Mus musculus Protein Njmu-R1 (5730455P16Rik) [Q9CYI0]

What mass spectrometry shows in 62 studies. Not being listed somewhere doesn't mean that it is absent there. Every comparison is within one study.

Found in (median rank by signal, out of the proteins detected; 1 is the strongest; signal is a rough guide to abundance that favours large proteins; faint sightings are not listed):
- Hoxb8-derived macrophages: rank 1100 of 4300 (1 study)
- mini-oocytes: rank 2300 of 6000 (1 study)
- lung fibroblasts: rank 2500 of 7100 (1 study)
- pancreatic cancer cells: rank 2900 of 7100 (1 study)
- B16 cells: rank 2600 of 5600 (1 study)
- C2C12 cells: rank 2900 of 6100 (2 studies, 2600 to 3200)
- forebrain: rank 3500 of 7600 (1 study)
- nucleus pulposus: rank 2700 of 4300 (1 study)
- brain: rank 3400 of 6600 (7 studies, 2700 to 5800)
- liver sinusoidal endothelial cells: rank 3500 of 6500 (1 study)
- LLC cells: rank 3200 of 5500 (1 study)
- thalamus: rank 4000 of 8800 (1 study)
- microglia: rank 3400 of 6300 (1 study)
- astrocytes: rank 3400 of 6100 (1 study)
- nucleus accumbens: rank 3200 of 5400 (1 study)
- liver endothelial cells: rank 2800 of 4100 (1 study)
- prefrontal cortex: rank 3500 of 6200 (1 study)
- hepatoma cells: rank 4100 of 8600 (1 study)
- IMG microglial cells: rank 4100 of 8300 (1 study)
- mIMCD-3 cells: rank 3100 of 4700 (1 study)
- cortical neurons: rank 4300 of 8600 (1 study)
- liver: rank 3600 of 5800 (8 studies, middle half 3500 to 3900)
- bone marrow-derived macrophages: rank 3700 of 6200 (3 studies, 3300 to 4300)
- gonadal white adipocytes: rank 4200 of 7600 (1 study)
- pancreatic epithelial cells: rank 3600 of 5400 (1 study)
- striatum: rank 4300 of 7800 (1 study)
- hippocampus: rank 4200 of 7500 (4 studies, 3500 to 4900)
- skin fibroblasts: rank 3700 of 5400 (1 study)
- cerebral cortex: rank 4500 of 7900 (2 studies, 4100 to 4900)
- posterior presomitic mesoderm: rank 4500 of 7800 (1 study)
- neural progenitor cells: rank 4100 of 6300 (1 study)
- kidney: rank 4300 of 6800 (2 studies, 3900 to 4700)
- anterior presomitic mesoderm: rank 4600 of 7800 (1 study)
- stomach: rank 4600 of 7700 (1 study)
- fibroblasts: rank 4300 of 6400 (2 studies, 3200 to 5300)
- CD8+ T cells: rank 4800 of 7900 (1 study)
- somites: rank 4800 of 7800 (1 study)
- lung: rank 5000 of 7900 (3 studies, 4000 to 5200)
- ML-1 cells: rank 4800 of 7000 (1 study)
- peritoneal macrophages: rank 4700 of 6800 (1 study)
- blood progenitor cells: rank 5600 of 8300 (1 study)
- spleen: rank 5800 of 8300 (1 study)

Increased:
- TLR9 ligand added vs none, in wild-type B cells stimulated with anti-IgM and anti-CD40 [splenic CD23+ B cells from mice, purified and stimulated in vitro]: 1.3× (n=4)
- TLR9 ligand added vs none, in Rock1 knockout B cells stimulated with anti-IgM and anti-CD40 [splenic CD23+ B cells from mice, purified and stimulated in vitro]: 1.4× (n=4)

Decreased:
- 48 h vs 0 h [mouse embryonic stem cell-derived gastruloids]: 1.6× (n=3)
- 96 h vs 0 h [mouse embryonic stem cell-derived gastruloids]: 1.8× (n=3)
- cycloheximide vs control [mouse NIH/3T3 fibroblasts]: 2.3× (n=4)
- postnatal day 5 vs day 2 [oocytes isolated from mouse ovaries]: 1.7× (n=6)

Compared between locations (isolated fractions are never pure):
- kidney vs liver, ZT4 [Mus musculus nuclear extract]: 1.6× higher (n=3)

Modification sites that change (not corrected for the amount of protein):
- S18 phosphorylation (Q9CYI0): Ybx1 shRNA knockdown vs non-targeting shRNA [mouse Ba/F3 pro-B cells expressing JAK2 V617F]: 16× higher (n=4)